Asns (Asparagine synthetase [glutamine-hydrolyzing]) in Rattus norvegicus

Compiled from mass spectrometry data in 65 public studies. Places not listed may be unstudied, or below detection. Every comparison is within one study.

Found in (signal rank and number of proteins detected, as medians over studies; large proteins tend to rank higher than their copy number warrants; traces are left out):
  PC12 cells [#210 of 3600 (3 studies, 170 to 600)]
  submandibular gland [#300 of 4700 (1 study)]
  spermatids [#290 of 4200 (1 study)]
  cultured neuronal cells [#380 of 6300 (1 study)]
  cardiac fibroblasts [#250 of 2800 (1 study)]
  INS-1E cells [#400 of 6300 (2 studies, 300 to 500)]
  INS-1 cells [#360 of 5000 (1 study)]
  spermatocytes [#340 of 4300 (1 study)]
  NR8383 cells [#410 of 3700 (2 studies, 290 to 520)]
  INS-1 832/13 cells [#390 of 3200 (1 study)]
  Sertoli cells [#550 of 4400 (1 study)]
  prostate [#530 of 3900 (1 study)]
  RCS cells [#520 of 3400 (1 study)]
  testis [#530 of 3000 (4 studies, 380 to 580)]
  NR8383 macrophages [#360 of 1300 (1 study)]
  astrocytes [#690 of 3700 (1 study)]
  cardiomyocytes [#730 of 3500 (4 studies, 430 to 2000)]
  lateral septum [#780 of 3800 (1 study)]
  cortical neurons [#770 of 3300 (2 studies, 540 to 990)]
  bone marrow mesenchymal stromal cells [#1100 of 7300 (1 study)]
  cardiomyocyte-neuron co-culture [#730 of 2500 (1 study)]
  C6 cells [#610 of 1300 (1 study)]
  heart primordium [#1500 of 7200 (1 study)]
  oligodendrocyte precursor cells [#1100 of 3400 (1 study)]
  frontal cortex [#1600 of 5800 (2 studies, 1300 to 1800)]
  thymus [#1300 of 3800 (1 study)]
  cerebellar white matter [#1600 of 4900 (1 study)]
  medial amygdala [#1600 of 4500 (1 study)]
  neurointermediate lobe of pituitary [#2000 of 7400 (2 studies, 1600 to 2400)]
  spleen [#1300 of 2600 (1 study)]
  medial prefrontal cortex [#1800 of 4500 (1 study)]
  hippocampus [#1900 of 4800 (7 studies, 1200 to 2900)]
  primitive heart tube [#2300 of 7100 (1 study)]
  trigeminal ganglion [#1900 of 4800 (1 study)]
  brain [#1600 of 3000 (4 studies, 1500 to 1600)]
  spinal cord [#2100 of 5500 (4 studies, 1700 to 2500)]
  ovary [#1400 of 2400 (1 study)]
  lung [#2200 of 5100 (3 studies, 1600 to 2300)]
  cerebellum molecular layer [#2200 of 5100 (1 study)]
  nucleus accumbens [#2400 of 5900 (2 studies, 1500 to 3400)]
  liver [#1900 of 3300 (3 studies, 1100 to 3700)]
  cerebral cortex [#2300 of 3900 (1 study)]
  atrial cardiomyocytes [#2500 of 4400 (1 study)]
  neocortex [#2300 of 3300 (1 study)]

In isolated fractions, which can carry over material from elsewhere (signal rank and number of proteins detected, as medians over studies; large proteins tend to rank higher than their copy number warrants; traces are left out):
  INS-1E cells, cytoplasm [#250 of 6800 (1 study)]
  cultured neuronal cells, culture medium [#230 of 2900 (1 study)]
  PC12 cells, culture medium [#240 of 1900 (1 study)]
  NR8383 cells, culture medium [#200 of 780 (1 study)]
  spermatids, manchette [#490 of 1700 (1 study)]
  frontal cortex, synaptosomes [#1800 of 6700 (1 study)]

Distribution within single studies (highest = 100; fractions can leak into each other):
  testis 100, liver 24, brain 15, spleen 13, down to kidney 4
  testis 100, lung 17, kidney 4
  fractions of INS-1E cells: cytoplasm 100, whole 37, nucleus 1, membranes 1

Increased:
  Tbx18 transduction vs GFP transduction, in neonatal rat ventricular myocytes in culture: 1.4x (n=5)

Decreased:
  angiotumoroid (tumor cells plus microvascular fragments) vs microvascular fragment spheroid, in angiotumoroids of primary rat breast tumor cells co-cultured with adipose-derived microvascular fragments in low-attachment culture vs spheroids of rat adipose-derived microvascular fragments grown in low-attachment culture: 1.6x (n=4)
  3D spheroid culture vs 2D monolayer culture, in primary cells from DMBA-induced mammary tumours of female Wistar rats, expanded in culture: 2x (n=5)

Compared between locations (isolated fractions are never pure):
  cardiac fibroblasts vs cardiomyocytes, in Rattus norvegicus: 1.5x higher (n=3)
  defect callus with scaffold vs contralateral bone, non-diabetic rats, 21 days, in femoral bone tissue of rats: 1.7x lower (n=4)
  defect callus with scaffold vs contralateral bone, diabetic rats, 21 days, in femoral bone tissue of rats: 2.5x lower (n=4)
  cytoplasm vs total lysate, in Rattus norvegicus INS-1E cells: 2.1x higher (n=3)
  membrane fraction vs total lysate, in Rattus norvegicus INS-1E cells: 39x lower (n=3)
  nucleus vs total lysate, in Rattus norvegicus INS-1E cells: 27x lower (n=3)
  kidney vs lung, in Rattus norvegicus: 2.3x lower (n=8, technical repeats)
  lung vs kidney, in Rattus norvegicus: 3.8x higher (n=4)
  testis vs liver, both fresh frozen, in Rattus norvegicus: 15x higher (n=4)
  testis vs kidney, in Rattus norvegicus: 25x higher (n=4)